Proteome of Yersinia entomophaga lysis cassette deletion mutant cells grown at 25 °C [1-261 of 2095]

Yersinia entomophaga releases its Tc toxin (YenTc) with a phage-like lysis cassette, a set of genes resembling a phage holin, endopeptidase and Rz/Rz1 lysis proteins. A mutant lacking holA, pepB, rz and part of rz1 cannot release the toxin from the cell. The mutant was grown in LB broth at 25 °C into stationary phase, and whole-cell lysates were analysed by label-free data-independent acquisition mass spectrometry.

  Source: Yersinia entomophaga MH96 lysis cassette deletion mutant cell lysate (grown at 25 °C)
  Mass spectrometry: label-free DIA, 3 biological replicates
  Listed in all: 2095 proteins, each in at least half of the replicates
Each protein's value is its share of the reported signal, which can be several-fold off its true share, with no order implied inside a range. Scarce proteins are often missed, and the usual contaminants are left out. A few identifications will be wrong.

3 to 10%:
  PL78_05495

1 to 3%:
  acpP
  dnaK
  groEL
  groES
  ompA
  PL78_03740
  PL78_03745
  PL78_03750
  PL78_03755
  PL78_04700
  PL78_05310
  PL78_18785
  rplP
  rpsP
  tuB Elongation factor Tu

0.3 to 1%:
  aspA
  fusA
  htpG
  ibpA
  ibpB
  ompX
  PL78_02730
  PL78_03290
  PL78_03760
  PL78_04920
  PL78_05910
  PL78_06440
  PL78_11910
  PL78_17005
  PL78_17740
  PL78_18925
  rplA
  rplB
  rplC
  rplD
  rplE
  rplF
  rplI
  rplJ
  rplL
  rplM
  rplN
  rplO
  rplQ
  rplT
  rplV
  rplX
  rpmB
  rpmD
  rpsA
  rpsB
  rpsC
  rpsD
  rpsE
  rpsF
  rpsG
  rpsI
  rpsJ
  rpsM
  rpsO
  rpsQ
  rpsR
  rpsT
  tsf

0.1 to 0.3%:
  aceE
  aceF
  adk
  ansB
  atpA
  atpD
  clpB
  deoD
  dksA
  dnaJ Chaperone protein DnaJ
  dps
  eno
  fabZ
  frr
  gltA
  gpmA
  grcA
  greA
  grpE
  hdeB
  hslU
  hslV
  ihfA
  infA
  infB
  lon
  mdh
  nusG
  pal
  pckA
  pepB
  pfkA
  pgi
  pgk
  PL78_00465
  PL78_00695
  PL78_01065
  PL78_01460
  PL78_02225
  PL78_02550
  PL78_02590
  PL78_03765
  PL78_03770
  PL78_04810
  PL78_05010
  PL78_05195
  PL78_05730
  PL78_05815
  PL78_05960
  PL78_06805
  PL78_07100
  PL78_09345
  PL78_09365
  PL78_09440
  PL78_09880
  PL78_10375
  PL78_10455
  PL78_10765
  PL78_10915
  PL78_11390
  PL78_11880
  PL78_11895
  PL78_12795
  PL78_13540
  PL78_14115
  PL78_14135
  PL78_14785
  PL78_15885
  PL78_16020
  PL78_16035
  PL78_16425
  PL78_16605
  PL78_16835
  PL78_17385
  PL78_17910
  pnp
  ppa
  ppnP
  prs
  rplK
  rplS
  rplU
  rplY
  rpmF
  rpmG
  rpmH
  rpoA
  rpoB DNA-directed RNA polymerase subunit beta
  rpoC
  rpsH
  rpsK
  rpsL
  rpsS
  rpsU
  sdhA
  serS
  sucC
  sucD
  tal
  tig
  tpiA
  tpx
  tuf
  wecA
  yajC

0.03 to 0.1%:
  ackA
  arnA
  asnS
  aspS
  atpG
  bamA
  bipA
  clpP
  clpX
  csrA
  dapD
  eco
  fabA
  fabG
  ftsZ
  fur
  glnA
  glpD
  gltX
  glyA
  glyS
  gmd
  gpt
  hflB
  hfq
  hslO
  lpp
  lysS
  metK
  ndk
  pepN
  pheT
  PL78_00435
  PL78_00590
  PL78_00685
  PL78_00705
  PL78_00855
  PL78_01455
  PL78_01480
  PL78_02370
  PL78_03120
  PL78_03255
  PL78_04135
  PL78_04480
  PL78_04730
  PL78_04800
  PL78_04925
  PL78_05465
  PL78_05785
  PL78_06605
  PL78_07625
  PL78_08240
  PL78_08245
  PL78_08605
  PL78_08670
  PL78_09130
  PL78_10215
  PL78_10565
  PL78_10570
  PL78_10575
  PL78_10855
  PL78_11400
  PL78_11485
  PL78_12235
  PL78_12335
  PL78_15020
  PL78_15365
  PL78_16025
  PL78_16030
  PL78_16620
  PL78_17140
  PL78_17355
  PL78_17360
  PL78_17510
  PL78_18555
  PL78_18930
  putA
  ribH
  rnr
  rpiA
  rplR
  rplW
  rpmA
  rpsN
  secD
  sspA
  surA
  tdh
  trxA
  valS
  yen6 Yen6

Ribosomal proteins, elongation factor Tu, OmpA and OmpX, and the chaperones GroES, GroEL and DnaK dominate the top of the list. The small heat shock proteins IbpA and IbpB are also prominent. Many proteins are identified only by locus tag because the species' proteome is poorly annotated.